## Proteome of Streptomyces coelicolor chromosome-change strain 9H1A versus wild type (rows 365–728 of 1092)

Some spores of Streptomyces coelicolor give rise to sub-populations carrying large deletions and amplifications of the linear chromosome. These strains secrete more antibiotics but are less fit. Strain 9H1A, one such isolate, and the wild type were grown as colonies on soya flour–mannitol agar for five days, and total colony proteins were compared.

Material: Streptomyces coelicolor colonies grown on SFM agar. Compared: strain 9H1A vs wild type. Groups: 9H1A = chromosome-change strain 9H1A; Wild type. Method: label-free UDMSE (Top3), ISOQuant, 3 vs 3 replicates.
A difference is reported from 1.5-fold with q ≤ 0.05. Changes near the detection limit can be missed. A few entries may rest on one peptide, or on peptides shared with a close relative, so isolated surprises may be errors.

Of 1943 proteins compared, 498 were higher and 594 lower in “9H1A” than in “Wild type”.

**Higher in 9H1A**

| id | description | fold change | consistent replicates |
| --- | --- | --- | --- |
| SCO3244 | Secreted protein | 4.6-fold | 3/3 |
| SCO2593 | Uncharacterized protein | 4.5-fold | 3/3 |
| SCO2885 | Carboxymuconolactone decarboxylase-like domain-containing protein | 4.4-fold | 3/3 |
| SCO2183 |  | 4.4-fold | 3/3 |
| SCO4316 | ATP/GTP binding protein | 4.4-fold | 3/3 |
| trxA | Thioredoxin 1 | 4.4-fold | 3/3 |
| mqnC | Cyclic dehypoxanthine futalosine synthase | 4.3-fold | 3/3 |
| SCO4164 |  | 4.2-fold | 3/3 |
| SCO2640 |  | 4.2-fold | 3/3 |
| actVB | Actinorhodin polyketide dimerase | 4.2-fold | 3/3 |
| SCO2065 | DUF2252 domain-containing protein | 4.1-fold | 3/3 |
| SCO0305 | TIR domain-containing protein | 4.1-fold | 3/3 |
| pckG | Phosphoenolpyruvate carboxykinase [GTP] | 4.1-fold | 3/3 |
| SCO6433 | (S)-ureidoglycine aminohydrolase cupin domain-containing protein | 4-fold | 3/3 |
| SCO3947 |  | 4-fold | 3/3 |
| SCO3877 | 6-phosphogluconate dehydrogenase | 3.9-fold | 3/3 |
| SCO3006 | Acetyltransferase | 3.9-fold | 3/3 |
| pdxT | Pyridoxal 5'-phosphate synthase subunit PdxT | 3.9-fold | 3/3 |
| sti1 | Subtilase-type protease inhibitor | 3.9-fold | 3/3 |
| SCO6220 | RHS repeat-associated core domain-containing protein | 3.8-fold | 3/3 |
| SCO0258 | MIP18 family-like domain-containing protein | 3.8-fold | 3/3 |
| SCO1366 | Transcription regulator PadR N-terminal domain-containing protein | 3.8-fold | 3/3 |
| chdC | Coproheme decarboxylase | 3.8-fold | 3/3 |
| SCO2637 | Serine protease (Putative secreted protein) | 3.7-fold | 3/3 |
| SCO2591 | Secreted protein | 3.7-fold | 3/3 |
| glpK2 | Glycerol kinase 2 | 3.7-fold | 3/3 |
| SCO0848 | Oxidoreductase | 3.6-fold | 3/3 |
| SCO6027 | Acetyl-coa acetyltransferase (Thiolase) | 3.6-fold | 3/3 |
| SCO5972 | Small RNA 2'-O-methyltransferase | 3.6-fold | 3/3 |
| SCO7523 | Chaperone | 3.6-fold | 3/3 |
| SCO5178 | Probable adenylyltransferase/sulfurtransferase MoeZ | 3.5-fold | 3/3 |
| mqnE | Aminodeoxyfutalosine synthase | 3.4-fold | 3/3 |
| SCO4031 | Integral membrane transport protein | 3.4-fold | 3/3 |
| leuB | 3-isopropylmalate dehydrogenase | 3.4-fold | 3/3 |
| SCO6011 | Xylose transport system permease protein XylH | 3.4-fold | 3/3 |
| mqnA | Chorismate dehydratase | 3.4-fold | 3/3 |
| SCO3222 | Secreted protein | 3.2-fold | 3/3 |
| SCO2490 | Dehydrogenase (Putative secreted protein) | 3.2-fold | 3/3 |
| SCO5651 | Rossmann fold nucleotide-binding protein | 3.2-fold | 3/3 |
| dxr | 1-deoxy-D-xylulose 5-phosphate reductoisomerase | 3.2-fold | 3/3 |
| pheT | Phenylalanine--tRNA ligase beta subunit | 3.2-fold | 3/3 |
| SCO6009 | Solute-binding protein | 3.2-fold | 3/3 |
| SCO2363 | ATP/GTP-binding protein | 3.2-fold | 3/3 |
| SCO6109 | Secreted hydrolase | 3.2-fold | 3/3 |
| SCO5405 | Transcriptional regulator | 3.2-fold | 3/3 |
| SCO5044 |  | 3.1-fold | 3/3 |
| SCO1690 | Acyl-CoA dehydrogenase | 3.1-fold | 3/3 |
| SCO3913 | N-acetyltransferase domain-containing protein | 3.1-fold | 3/3 |
| SCO3233 |  | 3.1-fold | 3/3 |
| glpF | Probable glycerol uptake facilitator protein | 3-fold | 3/3 |
| SCO6829 | Oxidoreductase | 3-fold | 3/3 |
| SCO4584 | Membrane protein | 3-fold | 3/3 |
| hrdD | RNA polymerase principal sigma factor HrdD | 3-fold | 3/3 |
| SCO6216 | Acyl-CoA thioesterase | 3-fold | 3/3 |
| SCO2394 | Secreted protein | 2.9-fold | 3/3 |
| SCO2789 |  | 2.9-fold | 3/3 |
| SCO2015 | Nucleotidase | 2.9-fold | 3/3 |
| SCO5166 | RNA helicase | 2.9-fold | 3/3 |
| SCO4417 | Acetyltransferase | 2.9-fold | 3/3 |
| SCO1897 | Lactose phosphotransferase system repressor | 2.9-fold | 3/3 |
| SCO3317 | uroporphyrinogen-III C-methyltransferase | 2.8-fold | 3/3 |
| SCO1571 | Pyridoxamine 5'-phosphate oxidase N-terminal domain-containing protein | 2.8-fold | 3/3 |
| SCO5077 |  | 2.8-fold | 3/3 |
| SCO6730 | Racemase | 2.8-fold | 3/3 |
| SCO6661 |  | 2.8-fold | 3/3 |
| SCO2369 | Alkyl hydroperoxide reductase E | 2.8-fold | 3/3 |
| SCO4474 | Integral membrane protein | 2.8-fold | 3/3 |
| SCO5952 | Membrane protein | 2.8-fold | 3/3 |
| ppc | Phosphoenolpyruvate carboxylase | 2.8-fold | 3/3 |
| rbfA | Ribosome-binding factor A | 2.7-fold | 3/3 |
| SCO4651 | Putative lipoprotein SCO4651 | 2.7-fold | 3/3 |
| SCO1461 |  | 2.7-fold | 3/3 |
| SCO1201 | Reductase | 2.7-fold | 3/3 |
| SCO1424 | Amidohydrolase 3 domain-containing protein | 2.7-fold | 3/3 |
| SCO2067 | Membrane protein | 2.7-fold | 3/3 |
| SCO3089 | ABC transporter ATP-binding protein | 2.7-fold | 3/3 |
| SCO6952 | RelA/SpoT domain-containing protein | 2.7-fold | 3/3 |
| SCO5024 | Oxidoreductase | 2.7-fold | 3/3 |
| SCO5857 | FAD-dependent oxidoreductase | 2.6-fold | 3/3 |
| SCO5999 |  | 2.6-fold | 3/3 |
| SCO4030 | Lipid/polyisoprenoid-binding YceI-like domain-containing protein | 2.6-fold | 3/3 |
| SCO3756 | Two component system response regulator | 2.6-fold | 3/3 |
| SCO5567 | DNA methylase | 2.6-fold | 3/3 |
| SCO0805 | Prolyl aminopeptidase | 2.6-fold | 3/3 |
| SCO1989 | Probable proline iminopeptidase | 2.6-fold | 3/3 |
| SCO6098 |  | 2.6-fold | 3/3 |
| SCO5747 | Regulatory protein | 2.6-fold | 3/3 |
| SCO5519 | proline dehydrogenase | 2.5-fold | 3/3 |
| SCO2439 | Calcium-binding protein | 2.5-fold | 3/3 |
| SCO4583 | Polyprenyl diphosphate synthase | 2.5-fold | 3/3 |
| SCO4471 | Secreted protein | 2.5-fold | 3/3 |
| SCO6445 | inositol-phosphate phosphatase | 2.5-fold | 3/3 |
| SCO6010 | Probable ABC-transport system ATP binding protein | 2.5-fold | 3/3 |
| hemE | Uroporphyrinogen decarboxylase | 2.5-fold | 3/3 |
| SCO6026 | Fatty acid oxidation complex alpha-subunit | 2.5-fold | 3/3 |
| rplT | Large ribosomal subunit protein bL20 | 2.5-fold | 3/3 |
| SCO5901 | Uncharacterized RNA methyltransferase SCO5901 | 2.5-fold | 3/3 |
| argS | Arginine--tRNA ligase | 2.5-fold | 3/3 |
| SCO6811 | Secreted protein | 2.4-fold | 3/3 |
| SCO2444 | Fatty acid synthase | 2.4-fold | 3/3 |
| SCO1428 |  | 2.4-fold | 3/3 |
| pheS | Phenylalanine--tRNA ligase alpha subunit | 2.4-fold | 3/3 |
| eno1 | Enolase 1 | 2.4-fold | 3/3 |
| SCO2494 | Pyruvate, phosphate dikinase | 2.4-fold | 3/3 |
| SCO1147 | ABC transporter transmembrane subunit | 2.4-fold | 3/3 |
| SCO0797 | Integral membrane protein | 2.4-fold | 3/3 |
| leuA | 2-isopropylmalate synthase | 2.4-fold | 3/3 |
| SCO5172 | Hydrolase | 2.4-fold | 3/3 |
| SCO4157 | Protease | 2.4-fold | 3/3 |
| SCO2546 | Adenine deaminase | 2.4-fold | 3/3 |
| SCO5679 | Aldehyde dehydrogenase | 2.4-fold | 3/3 |
| SCO6422 |  | 2.4-fold | 3/3 |
| SCO1296 | DUF885 domain-containing protein | 2.4-fold | 3/3 |
| metK | S-adenosylmethionine synthase | 2.3-fold | 3/3 |
| SCO1676 | Peptidase | 2.3-fold | 3/3 |
| SCO6660 | Glucose-6-phosphate dehydrogenase assembly protein OpcA | 2.3-fold | 3/3 |
| SCO5185 | Peptidase | 2.3-fold | 3/3 |
| thyX | Flavin-dependent thymidylate synthase | 2.3-fold | 3/3 |
| csd | Probable cysteine desulfurase | 2.3-fold | 3/3 |
| glmM | Phosphoglucosamine mutase | 2.3-fold | 3/3 |
| SCO5355 |  | 2.3-fold | 3/3 |
| SCO2695 | Sulfatase-modifying factor enzyme-like domain-containing protein | 2.3-fold | 3/3 |
| SCO1669 | ATP/GTP-binding protein | 2.3-fold | 3/3 |
| SCO6522 | Aminotransferase class I/classII large domain-containing protein | 2.3-fold | 3/3 |
| SCO0420 | Homoserine dehydrogenase | 2.3-fold | 2/2 |
| sodF1 | Superoxide dismutase [Fe-Zn] 1 | 2.3-fold | 3/3 |
| SCO4490 | Decarboxylase SCD69.10 | 2.3-fold | 3/3 |
| SCO2285 | Oxidoreductase | 2.2-fold | 3/3 |
| SCO2887 | Membrane protein | 2.2-fold | 3/3 |
| valS | Valine--tRNA ligase | 2.2-fold | 3/3 |
| SCO4739 | Lipoprotein | 2.2-fold | 3/3 |
| SCO0763 | Oxidoreductase | 2.2-fold | 3/3 |
| SCO1374 | Secreted protein | 2.2-fold | 3/3 |
| thiC | Phosphomethylpyrimidine synthase | 2.2-fold | 3/3 |
| msrA | Peptide methionine sulfoxide reductase MsrA | 2.2-fold | 3/3 |
| SCO4869 |  | 2.2-fold | 3/3 |
| SCO3731 |  | 2.2-fold | 3/3 |
| SCO1397 | EAL domain-containing protein | 2.2-fold | 3/3 |
| galK | Galactokinase | 2.2-fold | 3/3 |
| SCO3918 | Nudix hydrolase domain-containing protein | 2.2-fold | 3/3 |
| SCO1569 | Oxidoreductase | 2.2-fold | 3/3 |
| SCO3899 | Myo-inositol-1-phosphate synthase GAPDH-like domain-containing protein | 2.2-fold | 3/3 |
| SCO4989 | Glycerol operon regulatory protein | 2.2-fold | 3/3 |
| SCO2614 |  | 2.2-fold | 3/3 |
| SCO1798 | ABC transporter ATP-binding subunit | 2.1-fold | 3/3 |
| SCO6124 | Uncharacterized protein | 2.1-fold | 3/3 |
| proA | Gamma-glutamyl phosphate reductase | 2.1-fold | 3/3 |
| SCO0361 | Fumarylacetoacetase-like C-terminal domain-containing protein | 2.1-fold | 3/3 |
| SCO2920 | Secreted protease | 2.1-fold | 3/3 |
| SCO5828 | Transcriptional regulatory protein | 2.1-fold | 3/3 |
| SCO1591 | 3-hydroxyacyl-CoA dehydrogenase | 2.1-fold | 3/3 |
| SCO2847 | Oxidoreductase | 2.1-fold | 3/3 |
| SCO2931 | ABC-type quaternary amine transporter | 2.1-fold | 3/3 |
| SCO6766 | Radical SAM core domain-containing protein | 2.1-fold | 3/3 |
| SCO2373 |  | 2.1-fold | 3/3 |
| gpmA | 2,3-bisphosphoglycerate-dependent phosphoglycerate mutase | 2.1-fold | 3/3 |
| fbpC | Fe(3+) ions import ATP-binding protein FbpC | 2.1-fold | 3/3 |
| SCO4890 |  | 2.1-fold | 3/3 |
| SCO4242 | Membrane protein | 2.1-fold | 3/3 |
| SCO2287 | Oxidoreductase | 2.1-fold | 3/3 |
| SCO0913 |  | 2.1-fold | 3/3 |
| dxs1 | 1-deoxy-D-xylulose-5-phosphate synthase 1 | 2.1-fold | 3/3 |
| aroK | Shikimate kinase | 2-fold | 3/3 |
| ispH | 4-hydroxy-3-methylbut-2-enyl diphosphate reductase | 2-fold | 3/3 |
| SCO5381 | Corrinoid adenosyltransferase | 2-fold | 3/3 |
| SCO6694 | Transcriptional regulator | 2-fold | 3/3 |
| mqnD | 1,4-dihydroxy-6-naphtoate synthase | 2-fold | 3/3 |
| SCO6278 | Integral membrane transport protein | 2-fold | 3/3 |
| SCO1788 | GCN5-related N-acetyltransferase-like domain-containing protein | 2-fold | 3/3 |
| SCO0769 | Oxidoreductase | 2-fold | 3/3 |
| SCO5510 | Dehydrogenase | 2-fold | 3/3 |
| SCO6265 |  | 2-fold | 3/3 |
| SCO2590 | Glycosyltransferase | 2-fold | 3/3 |
| SCO2999 | Uncharacterized protein | 2-fold | 3/3 |
| SCO1138 | Secreted protein | 2-fold | 3/3 |
| SCO5655 | Aminotransferase | 2-fold | 3/3 |
| SCO7585 | MerR-family transcriptional regulator | 2-fold | 2/2 |
| SCO2736 |  | 2-fold | 3/3 |
| rpsR1 | Small ribosomal subunit protein bS18A | 2-fold | 3/3 |
| mdh | Malate dehydrogenase | 2-fold | 3/3 |
| SCO0201 | Integral membrane protein SCJ12.13c | 2-fold | 3/3 |
| SCO2407 | Aldose 1-epimerase | 2-fold | 3/3 |

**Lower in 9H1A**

| id | protein name | fold change | consistent replicates |
| --- | --- | --- | --- |
| SCO5798 | Secreted protein | 4.5-fold | 3/3 |
| SCO4055 | Alcohol dehydrogenase | 4.5-fold | 3/3 |
| SCO2275 | Lipoprotein | 4.5-fold | 3/3 |
| SCO4879 | Uncharacterized protein | 4.5-fold | 3/3 |
| SCO3481 | Glycosyl hydrolase | 4.5-fold | 3/3 |
| SCO1141 | YjbQ family protein | 4.4-fold | 2/2 |
| SCO5196 | AIM24 family protein | 4.4-fold | 3/3 |
| SCO0494 | Iron-siderophore binding lipoprotein | 4.3-fold | 3/3 |
| SCO3487 | Hydrolase | 4.3-fold | 3/3 |
| SCO0204 | LuxR family two-component response regulator | 4.2-fold | 2/2 |
| SCO6409 |  | 4.2-fold | 3/3 |
| SCO3324 | DUF5667 domain-containing protein | 4.2-fold | 2/2 |
| SCO1636 | WYL domain-containing protein | 4.1-fold | 3/3 |
| SCO4142 |  | 4.1-fold | 3/3 |
| SCO2385 | Pirin family protein | 4.1-fold | 3/3 |
| SCO4421 | TetR-family transcriptional regulatory protein | 4.1-fold | 3/3 |
| SCO4571 |  | 4.1-fold | 2/2 |
| SCO4136 | Metal-sensitive transcriptional regulator | 4.1-fold | 3/3 |
| SCO5029 | Secreted protein | 4.1-fold | 3/3 |
| SCO1612 | Aldehyde dehydrogenase | 4-fold | 3/3 |
| SCO2524 | Uncharacterized protein | 4-fold | 3/3 |
| SCO4228 | Phosphate-specific transport system accessory protein PhoU | 4-fold | 3/3 |
| SCO3296 | Oxidoreductase | 4-fold | 3/3 |
| SCO6457 | Beta-galactosidase | 4-fold | 3/3 |
| SCO2770 |  | 4-fold | 3/3 |
| SCO6497 |  | 3.9-fold | 3/3 |
| SCO3652 | Membrane protein | 3.9-fold | 3/3 |
| SCO1196 | Altered inheritance of mitochondria protein 6 | 3.9-fold | 2/2 |
| SCO2451 |  | 3.9-fold | 2/2 |
| SCO5275 | ATP/GTP binding protein | 3.9-fold | 3/3 |
| SCO1090 | Phosphodiesterase | 3.9-fold | 3/3 |
| SCO6549 | Methyltransferase domain-containing protein | 3.8-fold | 3/3 |
| SCO0648 |  | 3.8-fold | 3/3 |
| SCO1908 | Large secreted protein | 3.8-fold | 3/3 |
| SCO3086 | Lipoprotein | 3.8-fold | 3/3 |
| SCO3196 | Fructose-specific permease | 3.7-fold | 3/3 |
| SCO5243 |  | 3.7-fold | 3/3 |
| SCO0378 | Conserved secreted protein | 3.7-fold | 3/3 |
| SCO1639 | peptidylprolyl isomerase | 3.7-fold | 3/3 |
| argG | Argininosuccinate synthase | 3.7-fold | 3/3 |
| SCO1192 | DUF779 domain-containing protein | 3.7-fold | 3/3 |
| SCO2813 | Bacterial bifunctional deaminase-reductase C-terminal domain-containing protein | 3.6-fold | 3/3 |
| SCO2138 | Uncharacterized protein | 3.6-fold | 3/3 |
| SCO6106 | Acyl-CoA dehydrogenase | 3.6-fold | 3/3 |
| SCO1048 | Secreted protein | 3.6-fold | 3/3 |
| SCO4644 | Putative adenosine/adenine deaminase | 3.6-fold | 3/3 |
| SCO4987 | D-amino acid deaminase | 3.5-fold | 2/2 |
| SCO4173 | Uncharacterized protein | 3.5-fold | 3/3 |
| apt | Adenine phosphoribosyltransferase | 3.5-fold | 3/3 |
| hmgA | Homogentisate 1,2-dioxygenase | 3.5-fold | 3/3 |
| SCO1968 | Secreted hydrolase | 3.5-fold | 3/3 |
| SCO7102 | Uncharacterized protein | 3.5-fold | 3/3 |
| SCO1777 | Trehalase | 3.5-fold | 2/2 |
| SCO6983 | Glyoxalase/fosfomycin resistance/dioxygenase domain-containing protein | 3.4-fold | 3/3 |
| SCO0722 | Beta-phosphoglucomutase | 3.4-fold | 3/3 |
| SCO2365 | Tellurium resistance | 3.4-fold | 3/3 |
| SCO3845 | Serine/threonine protein phosphatase PstP | 3.3-fold | 3/3 |
| SCO6770 | DNA-binding protein | 3.3-fold | 3/3 |
| dasR | HTH-type transcriptional repressor DasR | 3.3-fold | 3/3 |
| SCO2021 | DUF541 domain-containing protein | 3.3-fold | 3/3 |
| SCO3144 | Two-component system response regulator | 3.3-fold | 3/3 |
| SCO4873 | Class I SAM-dependent methyltransferase | 3.3-fold | 3/3 |
| SCO3101 | Lipoprotein | 3.3-fold | 3/3 |
| SCO4779 |  | 3.3-fold | 3/3 |
| SCO0768 | Lipoprotein | 3.2-fold | 2/2 |
| SCO0780 | Zinc-binding oxidoreductase | 3.2-fold | 3/3 |
| SCO4908 | RNA polymerase sigma factor | 3.2-fold | 3/3 |
| SCO6059 | Indole-3-glycerol phosphate synthase | 3.2-fold | 3/3 |
| SCO6408 |  | 3.2-fold | 3/3 |
| SCO2754 | Xylose isomerase-like TIM barrel domain-containing protein | 3.2-fold | 3/3 |
| SCO5751 | Membrane protein | 3.1-fold | 3/3 |
| SCO2276 | Deferrochelatase | 3.1-fold | 3/3 |
| SCO1204 | Aldehyde dehydrogenase | 3.1-fold | 2/2 |
| SCO0683 | Roadblock/LAMTOR2 domain-containing protein | 3.1-fold | 3/3 |
| SCO0958 | Diacylglycerol O-acyltransferase | 3.1-fold | 3/3 |
| SCO4043 | Type II toxin-antitoxin system VapB family antitoxin | 3.1-fold | 3/3 |
| SCO4566 |  | 3-fold | 3/3 |
| SCO1544 | Thioredoxin domain-containing protein | 3-fold | 2/2 |
| nuoH | NADH-quinone oxidoreductase subunit H | 3-fold | 3/3 |
| SCO7371 | Hemerythrin-like domain-containing protein | 3-fold | 3/3 |
| SCO1348 | DUF3037 domain-containing protein | 3-fold | 3/3 |
| SCO5783 | RCK C-terminal domain-containing protein | 3-fold | 3/3 |
| SCO0740 | Hydrolase | 3-fold | 3/3 |
| SCO2123 | Esterase/lipase | 3-fold | 3/3 |
| SCO0310 | TetR-family transcriptional regulator | 3-fold | 3/3 |
| SCO0216 |  | 2.9-fold | 3/3 |
| SCO3326 | Epimerase | 2.9-fold | 3/3 |
| SCO3748 |  | 2.9-fold | 3/3 |
| SCO5112 |  | 2.9-fold | 3/3 |
| SCO6482 | SRPBCC family protein | 2.9-fold | 3/3 |
| SCO2271 | Htaa domain-containing protein | 2.9-fold | 3/3 |
| nuoL | NADH-quinone oxidoreductase subunit L | 2.9-fold | 3/3 |
| SCO1517 | Secreted protein | 2.9-fold | 3/3 |
| coaE | Dephospho-CoA kinase | 2.8-fold | 3/3 |
| rsbV | Anti-sigma-B factor antagonist | 2.8-fold | 3/3 |
| SCO5444 |  | 2.8-fold | 3/3 |
| SCO6218 | Phosphatase | 2.8-fold | 3/3 |
| SCO6637 | CBS domain-containing protein | 2.8-fold | 3/3 |
| SCO1611 | Dehydrogenase | 2.8-fold | 3/3 |
| ureB | Urease subunit beta | 2.8-fold | 3/3 |
| SCO5395 | ABC transporter ATP-binding subunit | 2.8-fold | 3/3 |
| SCO2062 | NYN domain-containing protein | 2.8-fold | 3/3 |
| nuoF | NADH-quinone oxidoreductase subunit F | 2.8-fold | 3/3 |
| SCO2190 | TIGR01777 family protein | 2.8-fold | 2/2 |
| SCO4411 | Calcium binding protein | 2.8-fold | 3/3 |
| SCO4303 | Transcriptional regulator | 2.8-fold | 3/3 |
| SCO6501 |  | 2.8-fold | 3/3 |
| SCO2758 |  | 2.8-fold | 3/3 |
| SCO3322 | Membrane protein | 2.8-fold | 3/3 |
| SCO0256 | diacetyl reductase [(S)-acetoin forming] | 2.7-fold | 2/2 |
| SCO3857 | Regulatory protein | 2.7-fold | 3/3 |
| SCO6412 | alanine--glyoxylate transaminase | 2.7-fold | 2/2 |
| SCO2668 | VWFA domain-containing protein | 2.7-fold | 3/3 |
| SCO6752 | Integral membrane transferase | 2.7-fold | 2/2 |
| SCO2012 | Branched chain amino acid transport ATP-binding protein | 2.7-fold | 3/3 |
| SCO6650 | 6-carboxy-5,6,7,8-tetrahydropterin synthase | 2.7-fold | 3/3 |
| SCO0682 | Uncharacterized protein | 2.7-fold | 3/3 |
| SCO1013 | Mut-like protein | 2.7-fold | 2/2 |
| SCO5015 | Secreted protein | 2.7-fold | 3/3 |
| SCO3617 | DUF5063 domain-containing protein | 2.7-fold | 3/3 |
| SCO5142 | Secreted protein | 2.6-fold | 3/3 |
| SCO2118 |  | 2.6-fold | 3/3 |
| SCO2339 | FHA domain-containing protein | 2.6-fold | 3/3 |
| SCO0284 | Alpha-galactosidase | 2.6-fold | 3/3 |
| nuoI1 | NADH-quinone oxidoreductase subunit I 1 | 2.6-fold | 3/3 |
| SCO3146 | Secreted protein | 2.6-fold | 3/3 |
| SCO5590 | Uncharacterized protein | 2.6-fold | 3/3 |
| SCO3871 | Decarboxylase | 2.6-fold | 2/2 |
| nuoG | NADH-quinone oxidoreductase subunit G | 2.6-fold | 3/3 |
| rpmE | Large ribosomal subunit protein bL31 | 2.6-fold | 3/3 |
| SCO1766 | Glycohydrolase | 2.6-fold | 3/3 |
| SCO4331 | Molecular chaperone Hsp90 | 2.6-fold | 3/3 |
| SCO5113 |  | 2.6-fold | 3/3 |
| SCO7304 | FAD-dependent oxidoreductase 2 FAD-binding domain-containing protein | 2.6-fold | 3/3 |
| SCO0584 | Cytochrome P450 | 2.6-fold | 3/3 |
| nuoD2 | NADH-quinone oxidoreductase subunit D 2 | 2.5-fold | 3/3 |
| SCO4198 | DNA-binding protein | 2.5-fold | 3/3 |
| SCO6621 | Pyrrolo-quinoline quinone repeat domain-containing protein | 2.5-fold | 3/3 |
| glmS | Glutamine--fructose-6-phosphate aminotransferase [isomerizing] | 2.5-fold | 2/2 |
| SCO4590 | Glyoxalase-like domain-containing protein | 2.5-fold | 3/3 |
| SCO4871 | TetR-family transcriptional regulator | 2.5-fold | 2/2 |
| glgB1 | 1,4-alpha-glucan branching enzyme GlgB 1 | 2.5-fold | 3/3 |
| SCO2900 | Membrane protein | 2.5-fold | 3/3 |
| SCO4258 | Hydrolytic protein | 2.5-fold | 3/3 |
| SCO1623 | FAD-binding FR-type domain-containing protein | 2.5-fold | 3/3 |
| SCO1637 | WYL domain-containing protein | 2.4-fold | 2/2 |
| SCO4290 | Possible trehalose-phosphate synthase | 2.4-fold | 3/3 |
| SCO6437 | ATP-grasp domain-containing protein | 2.4-fold | 3/3 |
| SCO1339 | Tetracyclin repressor-like C-terminal group 31 domain-containing protein | 2.4-fold | 3/3 |
| SCO0906 | Pyridoxamine 5'-phosphate oxidase N-terminal domain-containing protein | 2.4-fold | 3/3 |
| SCO4339 | Reductase | 2.4-fold | 3/3 |
| SCO2616 | Membrane protein | 2.4-fold | 3/3 |
| SCO3856 | Peptidyl-prolyl cis-trans isomerase | 2.4-fold | 3/3 |
| SCO2396 | Organic hydroperoxide resistance protein | 2.4-fold | 3/3 |
| SCO0726 | Oxidoreductase | 2.4-fold | 3/3 |
| SCO4393 | UPF0309 protein SCO4393 | 2.4-fold | 3/3 |
| SCO6155 | Pyruvate dehydrogenase | 2.4-fold | 3/3 |
| SCO4687 | Uncharacterized protein | 2.4-fold | 3/3 |
| SCO3328 | Helix-turn-helix domain-containing protein | 2.4-fold | 3/3 |
| SCO2838 | Glucanase | 2.4-fold | 3/3 |
| SCO0398 | Glycosyl transferase | 2.4-fold | 3/3 |
| SCO5192 | ABC1 atypical kinase-like domain-containing protein | 2.4-fold | 3/3 |
| SCO5396 | Cellulose-binding protein | 2.3-fold | 3/3 |
| sepF2 | Cell division protein SepF 2 | 2.3-fold | 3/3 |
| SCO7617 | SAM-dependent methyltransferase | 2.3-fold | 3/3 |
| SCO2011 | Branched chain amino acid transport ATP-binding protein | 2.3-fold | 3/3 |
| ngcE | Diacetylchitobiose binding protein NgcE | 2.3-fold | 3/3 |
| SCO7098 | Uncharacterized protein | 2.3-fold | 3/3 |
| SCO5605 | Uncharacterized protein | 2.3-fold | 3/3 |
| SCO6092 | DUF1697 domain-containing protein | 2.3-fold | 3/3 |
| SCO7327 | Circadian input-output histidine kinase CikA | 2.3-fold | 3/3 |
| SCO5702 | Lipoprotein | 2.3-fold | 3/3 |
| SCO3565 | Integral membrane transport protein | 2.3-fold | 3/3 |
| SCO1728 | GntR-family transcriptional regulator | 2.3-fold | 3/3 |
| SCO3145 | Secreted protein | 2.3-fold | 3/3 |
| SCO2088 |  | 2.3-fold | 3/3 |
| pglY | ATPase PglY | 2.3-fold | 3/3 |
| SCO6638 | GmrSD restriction endonucleases N-terminal domain-containing protein | 2.3-fold | 3/3 |
| SCO2140 | Transcriptional regulator | 2.3-fold | 3/3 |
| SCO5865 | EcsC family protein | 2.3-fold | 3/3 |
| SCO2231 |  | 2.3-fold | 3/3 |
| SCO4872 | Class I SAM-dependent methyltransferase | 2.3-fold | 2/2 |